## Cell-surface glycoproteins of human AMO1 myeloma cells carrying a non-targeting CRISPRi guide (rows 1–315 of 2206)

AMO1 is a human plasmacytoma/myeloma cell line. Here it carries the CRISPR interference machinery (catalytically dead Cas9 fused to the KRAB repressor) and a non-targeting guide RNA, so it serves as an unperturbed control. Glycoproteins exposed on the cell surface were tagged with biotin through their sugar chains, captured on neutravidin beads from the cell lysate, and digested on the beads for label-free mass spectrometry.

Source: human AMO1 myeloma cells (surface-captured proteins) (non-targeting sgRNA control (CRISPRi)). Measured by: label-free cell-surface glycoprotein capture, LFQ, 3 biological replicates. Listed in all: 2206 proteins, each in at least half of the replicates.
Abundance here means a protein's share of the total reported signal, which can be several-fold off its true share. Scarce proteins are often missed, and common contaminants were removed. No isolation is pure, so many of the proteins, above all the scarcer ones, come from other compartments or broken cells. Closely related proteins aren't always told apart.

| symbol | accession | protein | share (ppm) |
| --- | --- | --- | --- |
| SLC3A2 | P08195 | Amino acid transporter heavy chain SLC3A2 | 65000 |
| ACTG1 | P63261 | Actin, cytoplasmic 2 | 34000 |
| HLA-A | P04439 | HLA class I histocompatibility antigen, A alpha chain | 33000 |
| HSP90B1 | P14625 | Endoplasmin | 27000 |
| ICAM1 | P05362 | Intercellular adhesion molecule 1 | 15000 |
| ENO1 | P06733 | Alpha-enolase | 14000 |
| CD48 | P09326 | CD48 antigen | 13000 |
| EEF1A1/EEF1A1P5 | P68104 | Elongation factor 1-alpha 1 | 12000 |
| HSP90AB1 | P08238 | Heat shock protein HSP 90-beta | 12000 |
| HLA-B | P01889 | HLA class I histocompatibility antigen, B alpha chain | 12000 |
| HSPD1 | P10809 | 60 kDa heat shock protein, mitochondrial | 12000 |
| HLA-DRB1 | P01911 | HLA class II histocompatibility antigen, DRB1 beta chain | 11000 |
| ATP1B3 | P54709 | Sodium/potassium-transporting ATPase subunit beta-3 | 11000 |
| SLC7A5 | Q01650 | Large neutral amino acids transporter small subunit 1 | 9700 |
| HLA-DRA | P01903 | HLA class II histocompatibility antigen, DR alpha chain | 9400 |
| SDC1 | P18827 | Syndecan-1 | 9300 |
| ATP5F1A | P25705 | ATP synthase F(1) complex subunit alpha, mitochondrial | 8900 |
| HSPA8 | P11142 | Heat shock cognate 71 kDa protein | 8600 |
| SLC1A5 | Q15758 | Neutral amino acid transporter B(0) | 8400 |
| ITGA4 | P13612 | Integrin alpha-4 | 8200 |
| ATP5F1B | P06576 | ATP synthase F(1) complex subunit beta, mitochondrial | 8100 |
| CD70 | P32970 | CD70 antigen | 8000 |
| TFRC | P02786 | Transferrin receptor protein 1 | 8000 |
| TUBA1B | P68363 | Tubulin alpha-1B chain | 7500 |
| BSG | P35613 | Basigin | 7500 |
| BST2 | Q10589 | Bone marrow stromal antigen 2 | 7200 |
| PKM | P14618 | Pyruvate kinase PKM | 5900 |
| TUBB4B | P68371 | Tubulin beta-4B chain | 5600 |
| EEF2 | P13639 | Elongation factor 2 | 5400 |
| HYOU1 | Q9Y4L1 | Hypoxia up-regulated protein 1 | 5300 |
| ITGB1 | P05556 | Integrin beta-1 | 5200 |
| RPN1 | P04843 | Dolichyl-diphosphooligosaccharide--protein glycosyltransferase subunit 1 | 5100 |
| HSPA5 | P11021 | Endoplasmic reticulum chaperone BiP | 5100 |
| PPIB | P23284 | Peptidyl-prolyl cis-trans isomerase B | 5000 |
| HSPA9 | P38646 | Stress-70 protein, mitochondrial | 5000 |
| GAPDH | P04406 | Glyceraldehyde-3-phosphate dehydrogenase | 4800 |
| SPN | P16150 | Leukosialin | 4800 |
| GGT1/GGT3P/GGT2P | P19440 | Glutathione hydrolase 1 proenzyme | 4700 |
| PHB1 | P35232 | Prohibitin 1 | 4600 |
| SLC25A5 | P05141 | ADP/ATP translocase 2 | 4600 |
| CD38 | P28907 | ADP-ribosyl cyclase/cyclic ADP-ribose hydrolase 1 | 4300 |
| VIM | P08670 | Vimentin | 4200 |
| ATP1A1 | P05023 | Sodium/potassium-transporting ATPase subunit alpha-1 | 4200 |
| B2M | P61769 | Beta-2-microglobulin | 4000 |
| TXNDC5 | Q8NBS9 | Thioredoxin domain-containing protein 5 | 4000 |
| MSN | P26038 | Moesin | 3900 |
| HNRNPA1/HNRNPA1L2 | P09651 | Heterogeneous nuclear ribonucleoprotein A1 | 3800 |
| ANXA2/ANXA2P2 | P07355 | Annexin A2 | 3800 |
| ANXA6 | P08133 | Annexin A6 | 3700 |
| HSP90AA1 | P07900 | Heat shock protein HSP 90-alpha | 3600 |
| HNRNPA2B1 | P22626 | Heterogeneous nuclear ribonucleoproteins A2/B1 | 3600 |
| CANX | P27824 | Calnexin | 3500 |
| IGSF8 | Q969P0 | Immunoglobulin superfamily member 8 | 3200 |
| PHB2 | Q99623 | Prohibitin-2 | 3200 |
| EEF1G | P26641 | Elongation factor 1-gamma | 3200 |
| CD47 | Q08722 | Leukocyte surface antigen CD47 | 3200 |
| PTPRC | P08575 | Receptor-type tyrosine-protein phosphatase C | 3200 |
| NPM1 | P06748 | Nucleophosmin | 3200 |
| RAN | P62826 | GTP-binding nuclear protein Ran | 3200 |
| HNRNPU | Q00839 | Heterogeneous nuclear ribonucleoprotein U | 3200 |
| CALR | P27797 | Calreticulin | 3100 |
| PPIA | P62937 | Peptidyl-prolyl cis-trans isomerase A | 3000 |
| NECTIN1 | Q15223 | Nectin-1 | 2900 |
| PGK1 | P00558 | Phosphoglycerate kinase 1 | 2900 |
| RPS3 | P23396 | Small ribosomal subunit protein uS3 | 2800 |
| HLA-C | P10321 | HLA class I histocompatibility antigen, C alpha chain | 2800 |
| UBA1 | P22314 | Ubiquitin-like modifier-activating enzyme 1 | 2800 |
| SLC38A5 | Q8WUX1 | Sodium-coupled neutral amino acid transporter 5 | 2800 |
| SELPLG | Q14242 | P-selectin glycoprotein ligand 1 | 2700 |
| ABCC1 | P33527 | Multidrug resistance-associated protein 1 | 2700 |
| SLC7A1 | P30825 | High affinity cationic amino acid transporter 1 | 2600 |
| NCL | P19338 | Nucleolin | 2500 |
| GANAB | Q14697 | Neutral alpha-glucosidase AB | 2500 |
| SLC1A4 | P43007 | Neutral amino acid transporter A | 2400 |
| UBA52/RPS27A/UBB/… | P62987 | Ubiquitin-ribosomal protein eL40 fusion protein | 2400 |
| RPN2 | P04844 | Dolichyl-diphosphooligosaccharide--protein glycosyltransferase subunit 2 | 2400 |
| SLC29A1 | Q99808 | Equilibrative nucleoside transporter 1 | 2300 |
| GSTP1 | P09211 | Glutathione S-transferase P | 2300 |
| SND1 | Q7KZF4 | Staphylococcal nuclease domain-containing protein 1 | 2300 |
| RPS3A | P61247 | Small ribosomal subunit protein eS1 | 2200 |
| LRPPRC | P42704 | Leucine-rich PPR motif-containing protein, mitochondrial | 2100 |
| CCT4 | P50991 | T-complex protein 1 subunit delta | 2100 |
| DNM2 | P50570 | Dynamin-2 | 2100 |
| CD44 | P16070 | CD44 antigen | 2100 |
| H3C15 | Q71DI3 | Histone H3.2 | 2100 |
| HNRNPC | P07910 | Heterogeneous nuclear ribonucleoproteins C1/C2 | 2100 |
| XRCC6 | P12956 | X-ray repair cross-complementing protein 6 | 2100 |
| TUBB | P07437 | Tubulin beta chain | 2000 |
| TUFM | P49411 | Elongation factor Tu, mitochondrial | 2000 |
| DDX39A | O00148 | ATP-dependent RNA helicase DDX39A | 2000 |
| DDOST | P39656 | Dolichyl-diphosphooligosaccharide--protein glycosyltransferase 48 kDa subunit | 1900 |
| ACAT1 | P24752 | Acetyl-CoA acetyltransferase, mitochondrial | 1900 |
| DLAT | P10515 | Dihydrolipoyllysine-residue acetyltransferase component of pyruvate dehydrogenase complex, mitochondrial | 1900 |
| CCT8 | P50990 | T-complex protein 1 subunit theta | 1800 |
| RPLP0/RPLP0P6 | P05388 | Large ribosomal subunit protein uL10 | 1800 |
| H2AC14/H2AC12/H2AJ/… | Q99878 | Histone H2A type 1-J | 1800 |
| PARP1 | P09874 | Poly [ADP-ribose] polymerase 1 | 1800 |
| XRCC5 | P13010 | X-ray repair cross-complementing protein 5 | 1800 |
| ADGRE5 | P48960 | Adhesion G protein-coupled receptor E5 | 1800 |
| EIF4A1 | P60842 | Eukaryotic initiation factor 4A-I | 1800 |
| LMAN1 | P49257 | Protein ERGIC-53 | 1700 |
| IRAG2 | Q12912 | Inositol 1,4,5-triphosphate receptor associated 2 | 1700 |
| RACK1 | P63244 | Small ribosomal subunit protein RACK1 | 1700 |
| ANXA5 | P08758 | Annexin A5 | 1700 |
| HNRNPA3 | P51991 | Heterogeneous nuclear ribonucleoprotein A3 | 1700 |
| MYH9 | P35579 | Myosin-9 | 1600 |
| RPS2 | P15880 | Small ribosomal subunit protein uS5 | 1600 |
| MFGE8 | Q08431 | Lactadherin | 1600 |
| RPS4X | P62701 | Small ribosomal subunit protein eS4, X isoform | 1600 |
| ICAM2 | P13598 | Intercellular adhesion molecule 2 | 1600 |
| PDIA6 | Q15084 | Protein disulfide-isomerase A6 | 1500 |
| IMMT | Q16891 | MICOS complex subunit MIC60 | 1500 |
| VDAC2 | P45880 | Non-selective voltage-gated ion channel VDAC2 | 1500 |
| CORO1A | P31146 | Coronin-1A | 1500 |
| CCT2 | P78371 | T-complex protein 1 subunit beta | 1500 |
| PLXNB2 | O15031 | Plexin-B2 | 1500 |
| PFN1 | P07737 | Profilin-1 | 1500 |
| FAS | P25445 | Tumor necrosis factor receptor superfamily member 6 | 1400 |
| EZR | P15311 | Ezrin | 1400 |
| RPS16 | P62249 | Small ribosomal subunit protein uS9 | 1400 |
| HNRNPM | P52272 | Heterogeneous nuclear ribonucleoprotein M | 1400 |
| PDIA3 | P30101 | Protein disulfide-isomerase A3 | 1400 |
| PTBP1 | P26599 | Polypyrimidine tract-binding protein 1 | 1300 |
| FBL | P22087 | rRNA 2'-O-methyltransferase fibrillarin | 1300 |
| SLC38A1 | Q9H2H9 | Sodium-coupled neutral amino acid symporter 1 | 1300 |
| LMAN2 | Q12907 | Vesicular integral-membrane protein VIP36 | 1300 |
| RPS9 | P46781 | Small ribosomal subunit protein uS4 | 1300 |
| PA2G4 | Q9UQ80 | Proliferation-associated protein 2G4 | 1300 |
| CD53 | P19397 | Leukocyte surface antigen CD53 | 1200 |
| ABCC4 | O15439 | ATP-binding cassette sub-family C member 4 | 1200 |
| FKBP4 | Q02790 | Peptidyl-prolyl cis-trans isomerase FKBP4 | 1200 |
| AARS1 | P49588 | Alanine--tRNA ligase, cytoplasmic | 1200 |
| CCT3 | P49368 | T-complex protein 1 subunit gamma | 1200 |
| TRAP1 | Q12931 | Heat shock protein 75 kDa, mitochondrial | 1200 |
| LONP1 | P36776 | Lon protease homolog, mitochondrial | 1200 |
| P4HB | P07237 | Protein disulfide-isomerase | 1200 |
| HSD17B10 | Q99714 | 3-hydroxyacyl-CoA dehydrogenase type-2 | 1200 |
| FLNA | P21333 | Filamin-A | 1100 |
| RPL10A | P62906 | Large ribosomal subunit protein uL1 | 1100 |
| STT3A | P46977 | Dolichyl-diphosphooligosaccharide--protein glycosyltransferase subunit STT3A | 1100 |
| RPS15A | P62244 | Small ribosomal subunit protein uS8 | 1100 |
| HNRNPL | P14866 | Heterogeneous nuclear ribonucleoprotein L | 1100 |
| TCP1 | P17987 | T-complex protein 1 subunit alpha | 1100 |
| VDAC1 | P21796 | Non-selective voltage-gated ion channel VDAC1 | 1100 |
| TOP1 | P11387 | DNA topoisomerase 1 | 1100 |
| PDIA4 | P13667 | Protein disulfide-isomerase A4 | 1100 |
| RPL11 | P62913 | Large ribosomal subunit protein uL5 | 1100 |
| FASN | P49327 | Fatty acid synthase | 1100 |
| NOP56 | O00567 | Nucleolar protein 56 | 1100 |
| ILF2 | Q12905 | Interleukin enhancer-binding factor 2 | 1100 |
| RAP1B/RAP1BL | P61224 | Ras-related protein Rap-1b | 1100 |
| SFPQ | P23246 | Splicing factor, proline- and glutamine-rich | 1100 |
| DDX21 | Q9NR30 | Nucleolar RNA helicase 2 | 1000 |
| FH | P07954 | Fumarate hydratase, mitochondrial | 1000 |
| SLC43A3 | Q8NBI5 | Equilibrative nucleobase transporter 1 | 1000 |
| TPP2 | P29144 | Tripeptidyl-peptidase 2 | 1000 |
| RPL13 | P26373 | Large ribosomal subunit protein eL13 | 1000 |
| COPG1 | Q9Y678 | Coatomer subunit gamma-1 | 1000 |
| NONO | Q15233 | Non-POU domain-containing octamer-binding protein | 990 |
| ATP5F1C | P36542 | ATP synthase F(1) complex subunit gamma, mitochondrial | 980 |
| TRPV2 | Q9Y5S1 | Transient receptor potential cation channel subfamily V member 2 | 960 |
| RPL12 | P30050 | Large ribosomal subunit protein uL11 | 950 |
| CLTC | Q00610 | Clathrin heavy chain 1 | 950 |
| TMEM30A | Q9NV96 | Cell cycle control protein 50A | 940 |
| MATR3 | P43243 | Matrin-3 | 940 |
| RPSA | P08865 | Small ribosomal subunit protein uS2 | 940 |
| SCARB1 | Q8WTV0 | Scavenger receptor class B member 1 | 930 |
| SEMA4A | Q9H3S1 | Semaphorin-4A | 930 |
| EMP3 | P54852 | Epithelial membrane protein 3 | 930 |
| NNT | Q13423 | NAD(P) transhydrogenase, mitochondrial | 930 |
| SFXN1 | Q9H9B4 | Sideroflexin-1 | 920 |
| SLC30A1 | Q9Y6M5 | Proton-coupled zinc antiporter SLC30A1 | 920 |
| MT-CO2 | P00403 | Cytochrome c oxidase subunit 2 | 920 |
| GDI2 | P50395 | Rab GDP dissociation inhibitor beta | 920 |
| ATIC | P31939 | Bifunctional purine biosynthesis protein ATIC | 920 |
| GPI | P06744 | Glucose-6-phosphate isomerase | 900 |
| RALY | Q9UKM9 | RNA-binding protein Raly | 900 |
| RPS7 | P62081 | Small ribosomal subunit protein eS7 | 900 |
| RPLP2 | P05387 | Large ribosomal subunit protein P2 | 900 |
| NUCB1 | Q02818 | Nucleobindin-1 | 890 |
| RPS13 | P62277 | Small ribosomal subunit protein uS15 | 890 |
| RPL7 | P18124 | Large ribosomal subunit protein uL30 | 880 |
| NOP58 | Q9Y2X3 | Nucleolar protein 58 | 880 |
| ACO2 | Q99798 | Aconitate hydratase, mitochondrial | 870 |
| RPS14 | P62263 | Small ribosomal subunit protein uS11 | 870 |
| EPRS1 | P07814 | Bifunctional glutamate/proline--tRNA ligase | 860 |
| F11R | Q9Y624 | Junctional adhesion molecule A | 850 |
| CCT6A | P40227 | T-complex protein 1 subunit zeta | 850 |
| SLC25A3 | Q00325 | Solute carrier family 25 member 3 | 850 |
| ITGB7 | P26010 | Integrin beta-7 | 850 |
| HNRNPH1 | P31943 | Heterogeneous nuclear ribonucleoprotein H | 850 |
| RPS11 | P62280 | Small ribosomal subunit protein uS17 | 830 |
| ATP5MG | O75964 | ATP synthase F(0) complex subunit g, mitochondrial | 830 |
| YWHAG | P61981 | 14-3-3 protein gamma | 830 |
| HNRNPK | P61978 | Heterogeneous nuclear ribonucleoprotein K | 820 |
| PPA1 | Q15181 | Inorganic pyrophosphatase | 820 |
| YARS1 | P54577 | Tyrosine--tRNA ligase, cytoplasmic | 820 |
| HADHA | P40939 | Trifunctional enzyme subunit alpha, mitochondrial | 820 |
| NCAM1 | P13591 | Neural cell adhesion molecule 1 | 810 |
| H2BC14/H2BC15/H2BC9/… | Q99879 | Histone H2B type 1-M | 810 |
| ARF1/ARF3 | P84077 | ADP-ribosylation factor 1 | 800 |
| UAP1 | Q16222 | UDP-N-acetylhexosamine pyrophosphorylase | 790 |
| KARS1 | Q15046 | Lysine--tRNA ligase | 790 |
| ELAVL1 | Q15717 | ELAV-like protein 1 | 790 |
| RPL7A | P62424 | Large ribosomal subunit protein eL8 | 790 |
| SLC39A10 | Q9ULF5 | Zinc transporter ZIP10 | 780 |
| CCT7 | Q99832 | T-complex protein 1 subunit eta | 780 |
| RPS18 | P62269 | Small ribosomal subunit protein uS13 | 760 |
| NPEPPS | P55786 | Puromycin-sensitive aminopeptidase | 760 |
| CLIC1 | O00299 | Chloride intracellular channel protein 1 | 760 |
| CD74 | P04233 | HLA class II histocompatibility antigen gamma chain | 750 |
| HSPH1 | Q92598 | Heat shock protein 105 kDa | 750 |
| NPTN | Q9Y639 | Neuroplastin | 750 |
| RPL17 | P18621 | Large ribosomal subunit protein uL22 | 740 |
| SLC4A7 | Q9Y6M7 | Sodium bicarbonate cotransporter 3 | 740 |
| RPL27 | P61353 | Large ribosomal subunit protein eL27 | 740 |
| RPL19 | P84098 | Large ribosomal subunit protein eL19 | 740 |
| PIEZO1 | Q92508 | Piezo-type mechanosensitive ion channel component 1 | 740 |
| GLS | O94925 | Glutaminase kidney isoform, mitochondrial | 730 |
| GNAI2 | P04899 | Guanine nucleotide-binding protein G(i) subunit alpha-2 | 730 |
| INSR | P06213 | Insulin receptor | 730 |
| RPL9 | P32969 | Large ribosomal subunit protein uL6 | 720 |
| PABPC1/PABPC3 | P11940 | Polyadenylate-binding protein 1 | 710 |
| CCDC47 | Q96A33 | PAT complex subunit CCDC47 | 700 |
| HLA-DPB1 | P04440 | HLA class II histocompatibility antigen, DP beta 1 chain | 700 |
| UQCRC2 | P22695 | Cytochrome b-c1 complex subunit 2, mitochondrial | 700 |
| SLC12A2 | P55011 | Solute carrier family 12 member 2 | 700 |
| HADH | Q16836 | Hydroxyacyl-coenzyme A dehydrogenase, mitochondrial | 700 |
| SLC2A1 | P11166 | Solute carrier family 2, facilitated glucose transporter member 1 | 700 |
| IQGAP1 | P46940 | Ras GTPase-activating-like protein IQGAP1 | 700 |
| ESYT1 | Q9BSJ8 | Extended synaptotagmin-1 | 700 |
| RAC2 | P15153 | Ras-related C3 botulinum toxin substrate 2 | 700 |
| KPNB1 | Q14974 | Importin subunit beta-1 | 690 |
| SYNCRIP | O60506 | Heterogeneous nuclear ribonucleoprotein Q | 690 |
| RCC2 | Q9P258 | Protein RCC2 | 680 |
| NOMO3/NOMO2 | P69849 | BOS complex subunit NOMO3 | 680 |
| OLA1 | Q9NTK5 | Obg-like ATPase 1 | 660 |
| RPL4 | P36578 | Large ribosomal subunit protein uL4 | 660 |
| CSE1L | P55060 | Exportin-2 | 660 |
| ABCB1 | P08183 | ATP-dependent translocase ABCB1 | 640 |
| CD28 | P10747 | T-cell-specific surface glycoprotein CD28 | 630 |
| PCBP2 | Q15366 | Poly(rC)-binding protein 2 | 630 |
| ILF3 | Q12906 | Interleukin enhancer-binding factor 3 | 630 |
| H1-2/H1-3 | P16403 | Histone H1.2 | 620 |
| RPL26 | P61254 | Large ribosomal subunit protein uL24 | 620 |
| DDX5 | P17844 | Probable ATP-dependent RNA helicase DDX5 | 620 |
| EIF3B | P55884 | Eukaryotic translation initiation factor 3 subunit B | 620 |
| EIF3A | Q14152 | Eukaryotic translation initiation factor 3 subunit A | 620 |
| EIF2S3/EIF2S3B | P41091 | Eukaryotic translation initiation factor 2 subunit 3 | 610 |
| AHCY | P23526 | Adenosylhomocysteinase | 610 |
| PLXNA1 | Q9UIW2 | Plexin-A1 | 600 |
| CAND1 | Q86VP6 | Cullin-associated NEDD8-dissociated protein 1 | 600 |
| MCM2 | P49736 | DNA replication licensing factor MCM2 | 600 |
| SUPT16H | Q9Y5B9 | FACT complex subunit SPT16 | 590 |
| RPS20 | P60866 | Small ribosomal subunit protein uS10 | 590 |
| SLC38A2 | Q96QD8 | Sodium-coupled neutral amino acid symporter 2 | 590 |
| HNRNPA0 | Q13151 | Heterogeneous nuclear ribonucleoprotein A0 | 590 |
| MCM6 | Q14566 | DNA replication licensing factor MCM6 | 590 |
| VDAC3 | Q9Y277 | Non-selective voltage-gated ion channel VDAC3 | 580 |
| SLC2A5 | P22732 | Solute carrier family 2, facilitated glucose transporter member 5 | 580 |
| RPL14 | P50914 | Large ribosomal subunit protein eL14 | 580 |
| RPL5 | P46777 | Large ribosomal subunit protein uL18 | 580 |
| HSPB1 | P04792 | Heat shock protein beta-1 | 580 |
| PTPN6 | P29350 | Tyrosine-protein phosphatase non-receptor type 6 | 570 |
| PTPRA | P18433 | Receptor-type tyrosine-protein phosphatase alpha | 570 |
| RUVBL2 | Q9Y230 | RuvB-like 2 | 570 |
| FARSB | Q9NSD9 | Phenylalanine--tRNA ligase beta subunit | 570 |
| COPB1 | P53618 | Coatomer subunit beta | 560 |
| CADM1 | Q9BY67 | Cell adhesion molecule 1 | 560 |
| DHX9 | Q08211 | ATP-dependent RNA helicase A | 560 |
| ACLY | P53396 | ATP-citrate synthase | 560 |
| CCT5 | P48643 | T-complex protein 1 subunit epsilon | 550 |
| ALDOA | P04075 | Fructose-bisphosphate aldolase A | 550 |
| LMNA | P02545 | Prelamin-A/C | 540 |
| TALDO1 | P37837 | Transaldolase | 540 |
| RPL35A | P18077 | Large ribosomal subunit protein eL33 | 540 |
| PSMD3 | O43242 | 26S proteasome non-ATPase regulatory subunit 3 | 540 |
| CNNM3 | Q8NE01 | Metal transporter CNNM3 | 540 |
| HADHB | P55084 | Trifunctional enzyme subunit beta, mitochondrial | 540 |
| ADAM10 | O14672 | Disintegrin and metalloproteinase domain-containing protein 10 | 540 |
| GARS1 | P41250 | Glycine--tRNA ligase | 530 |
| PSMD2 | Q13200 | 26S proteasome non-ATPase regulatory subunit 2 | 530 |
| DKC1 | O60832 | H/ACA ribonucleoprotein complex subunit DKC1 | 530 |
| ETFA | P13804 | Electron transfer flavoprotein subunit alpha, mitochondrial | 530 |
| PFKM | P08237 | ATP-dependent 6-phosphofructokinase, muscle type | 520 |
| MPZL1 | O95297 | Myelin protein zero-like protein 1 | 520 |
| MCM5 | P33992 | DNA replication licensing factor MCM5 | 520 |
| RPL6 | Q02878 | Large ribosomal subunit protein eL6 | 510 |
| SHMT2 | P34897 | Serine hydroxymethyltransferase, mitochondrial | 510 |
| INPP5D | Q92835 | Phosphatidylinositol 3,4,5-trisphosphate 5-phosphatase 1 | 510 |
| GFPT1 | Q06210 | Glutamine--fructose-6-phosphate aminotransferase [isomerizing] 1 | 510 |
| LILRB4 | Q8NHJ6 | Leukocyte immunoglobulin-like receptor subfamily B member 4 | 500 |
| CFL1 | P23528 | Cofilin-1 | 500 |
| RAB6A/RAB6B | P20340 | Ras-related protein Rab-6A | 500 |
| SCAMP3 | O14828 | Secretory carrier-associated membrane protein 3 | 500 |
| DAG1 | Q14118 | Dystroglycan 1 | 500 |
| AHNAK | Q09666 | Neuroblast differentiation-associated protein AHNAK | 500 |
| YWHAQ | P27348 | 14-3-3 protein theta | 490 |
| KCNA3 | P22001 | Potassium voltage-gated channel subfamily A member 3 | 490 |
| RPL3 | P39023 | Large ribosomal subunit protein uL3 | 490 |
| SF3B1 | O75533 | Splicing factor 3B subunit 1 | 490 |
| CS | O75390 | Citrate synthase, mitochondrial | 490 |
| MCM7 | P33993 | DNA replication licensing factor MCM7 | 490 |
| RPL28 | P46779 | Large ribosomal subunit protein eL28 | 490 |
| ITGA3 | P26006 | Integrin alpha-3 | 490 |
| RPL21 | P46778 | Large ribosomal subunit protein eL21 | 490 |
| GART | P22102 | Trifunctional purine biosynthetic protein adenosine-3 | 480 |
| RPS23 | P62266 | Small ribosomal subunit protein uS12 | 480 |
| DYNC1H1 | Q14204 | Cytoplasmic dynein 1 heavy chain 1 | 480 |
| PSMD6 | Q15008 | 26S proteasome non-ATPase regulatory subunit 6 | 480 |
| RAB7A | P51149 | Ras-related protein Rab-7a | 480 |
| NUP210 | Q8TEM1 | Nuclear pore membrane glycoprotein 210 | 470 |
| SUB1 | P53999 | Activated RNA polymerase II transcriptional coactivator p15 | 470 |
| RPL18 | Q07020 | Large ribosomal subunit protein eL18 | 470 |
| ANO6 | Q4KMQ2 | Anoctamin-6 | 470 |

The most abundant rows include typical immune-cell and plasma-cell surface proteins: the amino-acid transporter SLC3A2, HLA class I and class II chains, ICAM1, CD48, the plasma-cell marker syndecan-1 (CD138) and CD38. Abundant intracellular proteins such as actin, heat shock proteins, enolase and mitochondrial ATP synthase also rank high. These carry through the capture, so the list is enriched for the surface but is not purely surface proteins.